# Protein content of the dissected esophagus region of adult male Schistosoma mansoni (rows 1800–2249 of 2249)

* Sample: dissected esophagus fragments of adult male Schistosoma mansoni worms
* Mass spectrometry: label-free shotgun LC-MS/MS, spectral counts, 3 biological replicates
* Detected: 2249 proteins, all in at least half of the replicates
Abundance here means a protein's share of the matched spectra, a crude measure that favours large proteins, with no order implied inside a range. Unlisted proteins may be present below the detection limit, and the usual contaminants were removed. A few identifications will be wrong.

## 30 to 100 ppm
gene or accession	protein name
A0A3Q0KBD2	Adapter molecule crk, putative
A0A3Q0KBD6	Protein-lysine N-methyltransferase SMYD4
A0A3Q0KBH2	Gh regulated tbc protein-1, putative
A0A3Q0KBJ6	Kinesin-like protein
A0A3Q0KBM9	Putative splicing factor 3a
A0A3Q0KBX2	Proteasome-associated protein ECM29 homolog
A0A3Q0KC39	Putative erythroblast macrophage protein emp
A0A3Q0KC79	Translocon-associated protein subunit beta
A0A3Q0KCB2	Putative sj-Ts4 protein
A0A3Q0KCT6	Inositol polyphosphate 1-phosphatase
A0A3Q0KD05	C2H2-type domain-containing protein
A0A3Q0KD80	2-methoxy-6-polyprenyl-1,4-benzoquinol methylase, mitochondrial
A0A3Q0KDD1	AD domain-containing protein
A0A3Q0KDH1	Pre-mRNA-splicing factor RBM22
A0A3Q0KDH6	proline--tRNA ligase
A0A3Q0KDJ3	Peptide alpha-n-acetyltransferase-related
A0A3Q0KDS7	Thioredoxin domain-containing protein 9
A0A3Q0KE07	BSD domain-containing protein
A0A3Q0KE37	TPR_REGION domain-containing protein
A0A3Q0KE59	DNA topoisomerase I
A0A3Q0KE68	Peptide-N(4)-(N-acetyl-beta-glucosaminyl)asparagine amidase
A0A3Q0KEA4	Putative dynein heavy chain
A0A3Q0KEE2	Putative voltage-gated potassium channel
A0A3Q0KEK9	Putative ww domain-binding protein 2 (WBP-2)
A0A3Q0KEM3	Ubiquinone biosynthesis protein
A0A3Q0KF36	Putative tetraspanin
A0A3Q0KFB6	Delta-aminolevulinic acid dehydratase
A0A3Q0KFL0	Putative beclin
A0A3Q0KFM9	Rna-binding protein related
A0A3Q0KFR7	Thioredoxin_16 domain-containing protein
A0A3Q0KFR8	Vacuolar protein sorting-associated protein 29
A0A3Q0KFS1	Uridine 5'-monophosphate synthase
A0A3Q0KFS8	Adenylate kinase isoenzyme 6 homolog
A0A3Q0KFT6	DNA repair nuclease/redox regulator APEX1
A0A3Q0KFU4	Smg-7 (Suppressor with morphological effect on genitalia protein 7), putative
A0A3Q0KFZ1	Thioredoxin domain-containing protein
A0A3Q0KG65	Putative microrchidia 2a
A0A3Q0KG74	Serine/threonine-protein phosphatase 2A 55 kDa regulatory subunit B
A0A3Q0KGC3	Polypeptide N-acetylgalactosaminyltransferase
A0A3Q0KGE4	Coiled-coil domain-containing protein 6
A0A3Q0KGG8	FHA domain-containing protein
A0A3Q0KGP3	Putative ral
A0A3Q0KGP4	Nardilysin (M16 family)
A0A3Q0KGQ0	RUN domain-containing protein
A0A3Q0KGQ8	Tetraspanin
A0A3Q0KH02	Putative thioredoxin-like protein
A0A3Q0KH18	DNA topoisomerase 2
A0A3Q0KH54	Cathepsin B-like cysteine proteinase
A0A3Q0KH70	Calcium uniporter protein
A0A3Q0KH72	Programmed cell death protein, putative
A0A3Q0KH75	non-specific serine/threonine protein kinase
A0A3Q0KH96	Vesicle transport through interaction with t-SNAREs homolog 1A
A0A3Q0KHF6	Neutral sphingomyelinase
A0A3Q0KHG1	Ubiquitin-fold modifier-conjugating enzyme 1
A0A3Q0KHP7	Putative prefoldin subunit
A0A3Q0KHU4	Translocon-associated protein subunit gamma
A0A3Q0KHW9	Matrin-type domain-containing protein
A0A3Q0KHX5	Myotubularin-related protein 14
A0A3Q0KI25	Putative annexin
A0A3Q0KI45	Putative ran-binding protein
A0A3Q0KIA2	Putative chromodomain helicase DNA binding protein
A0A3Q0KIG7	ER membrane protein complex subunit 10
A0A3Q0KIH3	Spliceosome-associated protein CWC27 homolog
A0A3Q0KII4	Phosphatidylinositol-3-phosphatase
A0A3Q0KIR9	Abl-binding protein-related
A0A3Q0KJA5	Queuosine 5'-phosphate N-glycosylase/hydrolase
A0A3Q0KJI4	Putative fbxl20
A0A3Q0KJQ1	PH domain-containing protein
A0A3Q0KJT2	alpha-1,6-mannosyl-glycoprotein 6-beta-N-acetylglucosaminyltransferase
A0A3Q0KK22	Putative dnaj homolog subfamily B member 4
A0A3Q0KKB8	Cleavage and polyadenylation specificity factor subunit 6
A0A3Q0KKC3	Serine/threonine kinase
A0A3Q0KKH1	non-specific serine/threonine protein kinase
A0A3Q0KKZ0	26S proteasome non-ATPase regulatory subunit 5
A0A3Q0KL07	Alpha integrin receptor 1
A0A3Q0KL93	Putative arp2/3
A0A3Q0KLB5	Delta-like protein
A0A3Q0KLH1	Short neuropeptide F
A0A3Q0KLK0	Cell division control protein, putative
A0A3Q0KLK5	Calponin-homology (CH) domain-containing protein
A0A3Q0KLM1	Putative multidrug resistance protein 1 (ATP-binding cassette C1)
A0A3Q0KLM2	Protein FAM91A1
A0A3Q0KLM3	Putative ankyrin repeat domain
A0A3Q0KLU0	Putative DNA double-strand break repair rad50 ATPase
A0A3Q0KM26	Transmembrane gtpase mfn (Mitofusin 1) (Fzo homolog), putative
A0A3Q0KM42	Putative importin 7
A0A3Q0KMD7	Rap-GAP domain-containing protein
A0A3Q0KMG0	Putative thymidylate synthase
A0A3Q0KML8	Putative dynactin subunit 3 (Dynactin light chain p24)
A0A3Q0KMM5	Family S9 non-peptidase homologue (S09 family)
A0A3Q0KMT1	SHSP domain-containing protein
A0A3Q0KMT5	Calpain C (C02 family)
A0A3Q0KNA3	Putative double-stranded rna-binding protein zn72d
A0A3Q0KNE2	Hypotheticial protein
A0A3Q0KNH2	Methionine aminopeptidase
A0A3Q0KNK1	PDZ domain-containing protein
A0A3Q0KNL0	Vacuolar protein sorting-associated protein 18 homolog
A0A3Q0KNL3	Rho-GAP domain-containing protein
A0A3Q0KNP1	deoxyribose-phosphate aldolase
A0A3Q0KNR2	mannosyl-oligosaccharide 1,3-1,6-alpha-mannosidase
A0A3Q0KNT3	Putative ikappab kinase complex-associated protein
A0A3Q0KNX7	DNAj-related
A0A3Q0KNZ6	Putative tuberin
A0A3Q0KP73	Putative radical sam proteins
A0A3Q0KP96	Putative adamts (A disintegrin and metalloprotease)
A0A3Q0KPA4	Putative suppressor of potassium transport defect 3 (Skd3 protein)
A0A3Q0KPD1	Chitinase domain-containing protein 1
A0A3Q0KPN8	GRIP domain-containing protein
A0A3Q0KPR6	Putative cullin
A0A3Q0KQ10	Similar to Serine-rich adhesin for platelets
A0A3Q0KQ31	17S U2 SnRNP complex component HTATSF1
A0A3Q0KQ34	Solute carrier family 12 member 9
A0A3Q0KQC0	CCHC-type domain-containing protein
A0A3Q0KQD1	28S ribosomal protein S28, mitochondrial
A0A3Q0KQF2	Putative serine/threonine protein phosphatase 2a regulatory subunit A
A0A3Q0KQJ7	Tetraspanin
A0A3Q0KQK4	Mannose-P-dolichol utilization defect 1 protein homolog
A0A3Q0KQN9	Ras-GEF domain-containing protein
A0A3Q0KQU2	RING-type E3 ubiquitin transferase
A0A3Q0KQU6	Mitochondrial import inner membrane translocase subunit TIM44
A0A3Q0KR33	Proteasome assembly chaperone 1
A0A3Q0KRF0	Jumonji domain containing protein-related including hairless
A0A3Q0KRF7	Transmembrane protein
A0A3Q0KRK1	Single-strand binding protein
A0A3Q0KRM3	Enhancer of mRNA-decapping protein 4
A0A3Q0KRT3	Carboxypeptidase
A0A3Q0KRU3	Dopey-related
A0A3Q0KRU4	Groucho-related
A0A3Q0KRY0	long-chain-fatty-acid--CoA ligase
A0A3Q0KRY6	m7GpppX diphosphatase
A0A3Q0KS45	Putative ubiquitin-protein ligase BRE1
A0A3Q0KS54	Serine/threonine-protein phosphatase 2A activator
A0A3Q0KSJ1	Ubiquitin carboxyl-terminal hydrolase
A0A3Q0KSJ8	Rab-18, putative
A0A3Q0KSK6	Protein kinase domain-containing protein
A0A3Q0KST3	Vesicle docking protein P115, putative
A0A3Q0KSV2	GCV_T domain-containing protein
A0A3Q0KSY9	Putative wd-repeat protein
A0A3Q0KT22	BOS complex subunit NCLN
A0A3Q0KT25	Diphosphomevalonate decarboxylase
A0A3Q0KT32	Pre-mRNA processing protein prp39-related
A0A3Q0KT52	Developmentally-regulated GTP-binding protein 1
A0A3Q0KT98	FSA_C domain-containing protein
A0A3Q0KTA7	ANK_REP_REGION domain-containing protein
A0A3Q0KTJ3	Phosphoinositide phospholipase C
A0A3Q0KTR2	Histone acetyltransferase type B catalytic subunit
A0A3Q0KTR6	NADH-ubiquinone oxidoreductase MWFE subunit
A0A3Q0KTU9	Oxysterol-binding protein
A0A3Q0KTX8	Rab6, putative
A0A3Q0KTZ3	START domain-containing protein
A0A3Q0KU66	Putative vacuolar membrane protein pep11
A0A3Q0KU73	Sortilin
A0A3Q0KUB1	F-spondin, putative
A0A3Q0KUC6	T-cell immunomodulatory protein
A0A3Q0KUD7	TPR_REGION domain-containing protein
A0A3Q0KUF4	Tetraspanin
A0A3Q0KUG5	Protein argonaute-1
A0A3Q0KUJ8	Glutathione synthetase
A0A3Q0KUL8	Heat shock protein 70 (Hsp70)-interacting protein, putative
A0A3Q0KUS2	Smp_201730
A0A3Q0KUW7	Apple domain-containing protein
A0A3Q0KV46	Ufm1-specific protease 2
A0A3Q0KV56	Calcium load-activated calcium channel
A0A3Q0KV89	Ran binding protein 9-related
A0A3Q0KV92	Putative rab15, 13, 10, 1, 35, 5, and
A0A3Q0KVC2	Late endosomal/lysosomal adaptor and MAPK and MTOR activator 5
A0A3Q0KVD5	ATP-dependent Clp protease proteolytic subunit
A0A3Q0KVE9	Subfamily S1B unassigned peptidase (S01 family)
A0A3Q0KVL3	Protein MON2 homolog
A0A5K4E9B3	Putative 4-hydroxyphenylpyruvate dioxygenase
A0A5K4EA31	ADP-ribosylation factor-related protein 1
A0A5K4EAF7	Putative ecsit (Evolutionarily conserved signaling intermediate in toll pathways)
A0A5K4EAX8	Putative 4.1 G protein
A0A5K4EB11	Uncharacterized protein
A0A5K4EBA7	Putative slit-robo rho gtpase activating protein
A0A5K4EBQ3	Thimet oligopeptidase (M03 family)
A0A5K4EBZ0	Putative anti-silencing protein
A0A5K4EC50	Thiamine diphosphokinase
A0A5K4ECL2	Ig-like domain-containing protein
A0A5K4ECQ7	2'-phosphotransferase
A0A5K4EDV2	Sugar phosphate phosphatase
A0A5K4EDV6	N-terminal amino-acid N(alpha)-acetyltransferase NatA
A0A5K4EEY6	Delta-like protein
A0A5K4EHM9	cystathionine gamma-lyase
A0A5K4EIB8	CULT domain-containing protein
A0A5K4EKV6	Arginyl-tRNA--protein transferase 1
A0A5K4EKW3	Vacuolar protein sorting-associated protein 16 homolog
A0A5K4ELX7	Rabconnectin-related
A0A5K4ELZ0	Ig-like domain-containing protein
A0A5K4EMI1	Transmembrane gtpase mfn (Mitofusin 1) (Fzo homolog), putative
A0A5K4EPS4	Formin-like
A0A5K4EQ94	Putative phospholipase DDHD1
A0A5K4EQ95	Putative rho GTPase
A0A5K4EQA7	Probable glycerol kinase
A0A5K4EQI1	NAD(P)H-hydrate epimerase
A0A5K4ERM4	Neutral ceramidase
A0A5K4ERP1	Putative sodium/calcium exchanger
A0A5K4ET65	Putative nuclear lim interactor-interacting factor (Nli-interacting factor) (Nli-if)
A0A5K4EU67	Glycerophosphocholine phosphodiesterase
A0A5K4EUE4	Serine/threonine-protein phosphatase 6 regulatory subunit 3
A0A5K4EUQ5	Uncharacterized protein
A0A5K4EUX3	Lysosome-associated membrane glycoprotein 1
A0A5K4EX24	receptor protein-tyrosine kinase
A0A5K4EZI6	RWD domain-containing protein
A0A5K4EZK6	WD_REPEATS_REGION domain-containing protein
A0A5K4EZM8	Centromere/kinetochore protein zw10 homolog
A0A5K4EZT2	ZP domain-containing protein
A0A5K4EZW6	RNA-binding protein Nova-1
A0A5K4EZY3	Protein YIPF
A0A5K4F086	Protein EFR3 homolog B
A0A5K4F089	Putative cytoplasmic polyadenylation element binding protein (Cpeb)
A0A5K4F0L3	PPM-type phosphatase domain-containing protein
A0A5K4F0T0	Prolyl endopeptidase
A0A5K4F1A8	Putative single-stranded DNA-binding protein mssp-1
A0A5K4F1F8	EGF-like domain-containing protein
A0A5K4F1M0	C2 domain-containing protein
A0A5K4F1R8	Ribosomal RNA-processing protein 40
A0A5K4F1S4	Cullin-5
A0A5K4F245	EF-hand domain-containing protein
A0A5K4F280	DUF4042 domain-containing protein
A0A5K4F2C4	Alpha N-terminal protein methyltransferase 1
A0A5K4F2H1	MFS domain-containing protein
A0A5K4F2H6	Protein farnesyltransferase/geranylgeranyltransferase type-1 subunit alpha
A0A5K4F2M4	PHB domain-containing protein
A0A5K4F2R6	Basigin
A0A5K4F323	FHA domain-containing protein
A0A5K4F327	Calponin-homology (CH) domain-containing protein
A0A5K4F334	Miff domain-containing protein
A0A5K4F354	Desmoplakin SH3 domain-containing protein
A0A5K4F390	DFRP_C domain-containing protein
A0A5K4F393	Putative heat shock protein
A0A5K4F3L7	GST N-terminal domain-containing protein
A0A5K4F3N0	CTP synthase
A0A5K4F407	Purine nucleoside phosphorylase
A0A5K4F419	E3 ubiquitin-protein ligase
A0A5K4F443	Phosphate transporter
A0A5K4F4A9	Myb domain-containing protein
A0A5K4F590	START domain-containing protein
A0A5K4F595	Reverse transcriptase domain-containing protein
A0A5K4F5I0	Synaptotagmin
A0A5K4F5P7	Rab proteins geranylgeranyltransferase component A
A0A5K4F5Q0	alpha-1,2-Mannosidase
A0A5K4F5U6	DUF4604 domain-containing protein
A0A5K4F668	SH2 domain-containing protein
A0A5K4F684	Persulfide dioxygenase ETHE1, mitochondrial
A0A5K4F717	Kinesin motor domain-containing protein
A0A5K4F754	U1-type domain-containing protein
A0A5K4F7A9	BAH domain-containing protein
A0A5K4F7B5	Hypotheticial protein
A0A5K4F7C5	60S ribosomal protein L32
A0A5K4F7I8	Deltameth_res domain-containing protein
A0A5K4F7P9	MAM domain-containing protein
A0A5K4F7R6	Nuclear pore complex protein
A0A5K4F7S3	Secreted protein
A0A5K4F896	YTH domain-containing protein
A0A5K4F8H3	t-SNARE coiled-coil homology domain-containing protein
A0A5K4F8Q6	Dynein light chain
A0A5K4F8R5	BolA-like protein
A0A5K4F957	Ribosome biogenesis regulatory protein
A0A5K4F9B2	CHCH domain-containing protein
A0A5K4F9K2	Flap endonuclease 1
A0A5K4F9T2	BRO1 domain-containing protein
A0A5K4FA43	Actin-binding LIM protein 1
A0A5K4FA92	Peptidylglycine monooxygenase
A0A5K4FAI0	Vacuolar protein sorting-associated protein 33A
A0A5K4FAP8	SEC7 domain-containing protein
A0A5K4FAV0	t-SNARE coiled-coil homology domain-containing protein
A0A5K4FAX5	J domain-containing protein
A0A5K4FAZ2	Nuclear pore complex protein Nup98-Nup96
A0A5K4FAZ5	SID1 transmembrane family member 1
A0A5K4FB45	protein-tyrosine-phosphatase
A0A5K4FB48	FYVE-type domain-containing protein
A0A5K4FBB9	ATP synthase mitochondrial F1 complex assembly factor 2
A0A5K4FBD2	SB domain-containing protein
A0A5K4FBG4	Uncharacterized protein
A0A5K4FBG5	Transcription initiation factor TFIID subunit 1
A0A5K4FBL1	Acyl-CoA-binding domain-containing protein 6
A0A5K4FBQ0	Uncharacterized protein
A0A5K4FBX6	ATP-binding cassette sub-family A member 1
A0A5K4FBY6	1-phosphatidylinositol-5-phosphate 4-kinase
A0A5K4FBY8	PRKCSH domain-containing protein
A0A5K4FC44	Cytochrome c oxidase assembly protein COX15-like protein
A0A5K4FC62	UPF0183 protein C16orf70 homolog
A0A5K4FC95	Sulfotransfer_1 domain-containing protein
A0A5K4FCD3	BHLH domain-containing protein
A0A5K4FCF6	15 kDa selenoprotein
A0A5K4FCM6	Ribosomal protein S6 kinase
A0A5K4FCQ4	16 kDa calcium-binding protein
A0A5K4FCW8	Midasin
A0A5K4FCZ0	Protein farnesyltransferase subunit beta
A0A5K4FDB7	Gamma-tubulin complex component
A0A5K4FDN4	COP9 signalosome complex subunit 3
A0A5K4FDR8	Coiled-coil domain-containing protein 72 homolog
A0A5K4FDU6	RRM domain-containing protein
A0A5K4FED7	Anoctamin
A0A5K4FEH6	Large ribosomal subunit protein uL23m
A0A5K4FEJ6	FHA domain-containing protein
A0A5K4FEL3	Fmp27_GFWDK domain-containing protein
A0A5K4FF38	DnaJ homolog subfamily C member 1
A0A5K4FFL7	RING-type domain-containing protein
A0A5K4FFU9	Myotubularin-related protein 13
A0AA82MSK7	Uncharacterized protein
A0AA82MWB6	NADH dehydrogenase [ubiquinone] 1 alpha subcomplex assembly factor 4
A0AA82MZ70	Transmembrane protein
A0AA82MZB2	N-acetyltransferase domain-containing protein
A0AA82N824	Complex III assembly factor LYRM7
A0AA82N832	DUF4806 domain-containing protein
A0AA82N839	Uncharacterized protein
c18726_g1_i1	Protein yippee-like
C1M270	U1 small nuclear ribonucleoprotein C
c3412_g1_i1	Dynein light chain
c4297_g1_i1	NADH dehydrogenase [ubiquinone] 1 alpha subcomplex subunit 6
c4298_g1_i1	Cytochrome b-c1 complex subunit 10
c4946_g1_i1	RRM domain-containing protein
C4Q4S4	Synembryn, putative
C4Q5Y3	Luc7-like protein 3
C4Q5Z1	Programmed cell death protein 10
C4Q726	Nefa_Nip30_N domain-containing protein
C4Q9B6	DUF4477 domain-containing protein
C4QE42	Vesicle transport protein USE1
C4QL66	Ubiquitin-ribosomal protein eL40 fusion protein
C4QM46	Nucleolar protein 10
Fst	Follistatin
Fz1	Frizzled-like protein
G4LUL7	Uncharacterized protein
G4LUP9	Guanine nucleotide exchange factor mss4,putative
G4LV96	Translational activator of cytochrome c oxidase 1
G4LVB0	NADH dehydrogenase [ubiquinone] 1 beta subcomplex subunit 7
G4LVC1	Spliceosome-associated protein CWC15 homolog
G4LVG4	Syntaxin, putative
G4LW82	U4/U6 small nuclear ribonucleoprotein Prp31
G4LWL6	L-2-hydroxyglutarate dehydrogenase, mitochondrial
G4LWQ1	Hypoxanthine-guanine phosphoribosyltransferase,putative
G4LWW4	Integral membrane protein
G4LX41	COP9 signalosome complex subunit 4
G4LXY5	Zinc finger protein, putative
G4LXZ3	Ras-related protein Rab-13
G4LXZ4	ADP-ribosylation factor-like protein 5B
G4LY04	Dynein light chain
G4LYA9	Jnk stimulatory phosphatase-related
G4LYN1	Neuroendocrine differentiation factor, putative
G4LZ80	Splicing factor 3B subunit 4
G4LZE2	Ras-related protein Rab-25
G4M097	ferroxidase
G4M0F5	Elongator complex protein 3
G4M0I5	Tumor protein d52, putative
G4M0T7	DNAj homolog subfamily C member, putative
G4M0U2	Trafficking protein particle complex subunit
G4M164	Pre-mRNA-splicing factor SPF27
G4M1B5	Sec61 gamma subunit, putative
G4M1T0	Nebula, putative
G4V5D9	Defective in cullin neddylation protein
G4V5G1	Mitochondrial import inner membrane translocase subunit
G4V5I6	Putative cyclin
G4V6D6	PC4 domain-containing protein
G4V6T9	Putative centrin
G4V774	Ubiquitin-conjugating enzyme E2 Z
G4V782	mitogen-activated protein kinase kinase
G4V7G3	Proteasome assembly chaperone 2
G4V7P9	U2 small nuclear ribonucleoprotein A'
G4V850	Dynein light chain
G4V8G5	Putative vacuole membrane protein
G4V8H4	Putative abc1 family
G4V8L7	Putative spfh domain / Band 7 family protein
G4V8Q8	Thymidylate synthase
G4V8R9	Putative nucleolar protein family A member
G4V8W8	N-alpha-acetyltransferase 20
G4V8Y8	Phosphatidate cytidylyltransferase, mitochondrial
G4V8Z5	pyrroline-5-carboxylate reductase
G4V9R1	Probable ATP-dependent RNA helicase DDX23
G4V9V4	Putative synaptobrevin
G4VAG9	Putative heterogeneous nuclear ribonucleoprotein k
G4VAJ6	Putative rho GTPase
G4VAS6	Membrane attack complex inhibition factor
G4VAX2	CSN8_PSD8_EIF3K domain-containing protein
G4VBG5	Ferritin
G4VBM7	Protein RER1
G4VBN6	Succinate--CoA ligase
G4VBU3	Smp_014570.2
G4VBV9	Ubiquitin-like protein NEDD8
G4VBX1	PRA1 family protein
G4VCC1	Serine/threonine-protein phosphatase
G4VCE0	Putative progestin and adipoq receptor family member VI
G4VCI6	Protein disulfide-isomerase
G4VCI8	Putative cationic amino acid transporter
G4VD08	Putative ran gtpase-activating protein
G4VD90	Putative oxysterol-binding protein 1
G4VDS9	Prominin (Prom) protein
G4VEG1	Endothelial differentiation-related factor 1
G4VEX3	phosphatidylinositol-3,5-bisphosphate 3-phosphatase
G4VF83	Hypotheticial protein
G4VFG2	Metallophos domain-containing protein
G4VG47	Protein transport protein Sec61 subunit beta
G4VH80	Small ribosomal subunit protein eS17
G4VHZ6	Putative ribose-phosphate pyrophosphokinase 1,2
G4VI00	Geranylgeranyl transferase type-2 subunit beta
G4VII0	Rab-gap/tbc-related
G4VIJ5	Protein kinase domain-containing protein
G4VK90	Mitochondrial glutamate carrier 2
G4VKL6	Putative zinc finger protein
G4VKQ6	Putative growth hormone inducible transmembrane protein
G4VLA9	Putative dna-directed RNA polymerase II
G4VLH1	Putative 50s ribosomal protein L1
G4VLJ3	acid phosphatase
G4VLM6	Trafficking protein particle complex subunit 2-like protein
G4VLV7	DDRGK domain-containing protein 1
G4VM15	Putative eukaryotic translation initiation factor 4b/4h
G4VMI7	Trafficking protein particle complex subunit
G4VMT8	Putative cop-coated vesicle membrane protein P24 (Emp24/gp25l family)
G4VMU1	Translocation protein SEC62
G4VN09	Hypotheticial protein
G4VN23	NAD(P) transhydrogenase, mitochondrial
G4VPI9	Putative cullin
G4VPT0	Putative vesicular acetylcholine transporter
G4VQ06	Small ribosomal subunit protein mS31
G4VQ12	Putative rab-2,4,14
G4VQ97	Polypeptide N-acetylgalactosaminyltransferase
G4VQL3	LITAF domain-containing protein
G4VQM4	Protein jagunal 1
G4VQM9	Nucleoporin seh1 (Sec13-like protein)
G4VQS1	Putative zyxin/trip6
G4VRB5	Putative ectonucleotide pyrophosphatase/phosphodiesterase
G4VRH7	Putative mitochondrial 39S ribosomal protein L27 (L27mt) (MRP-L27)
G4VRN5	Putative developmentally regulated GTP-binding protein 2 (Drg 2)
G4VRQ0	TBC1 domain family
G4VS24	Putative lupus la ribonucleoprotein
G4VSL5	Putative 6-phosphofructo-2-kinase/fructose-2,6-bisphosph at ase
G4VSS2	Uroporphyrinogen decarboxylase
G4VST4	Cytochrome-c oxidase
G4VSZ9	PHD finger-like domain-containing protein 5A
G4VTA4	Tubulin beta chain
G4VTB2	E3 ubiquitin-protein ligase
G4VTB5	Putative placenta-specificprotein 8 protein (C15 protein) (Onzin)
G4VTC9	procollagen-proline 4-dioxygenase
G4VTG6	AP complex subunit sigma
GTP4	Glucose transport protein
hmgb2	Putative high mobility group B2 protein
LSM1	U6 snRNA-associated Sm-like protein LSm1
M28B	Metallopeptidase
P23126	Antigenic integral membrane glycoprotein
Q26564	Cathepsin L
Q26587	(Liberian) LGG mRNA
Q27260	MICOS complex subunit MIC13
Smad4	Mothers against decapentaplegic homolog
Smp_179110	Purine nucleoside phosphorylase
Smp_207000	Anamorsin homolog
SmTAL10	Tegumental antigen
SmTAL12	Tegumental antigen
SULT-OR	Sulfotransferase oxamniquine resistance protein
TH	Tyrosine 3-monooxygenase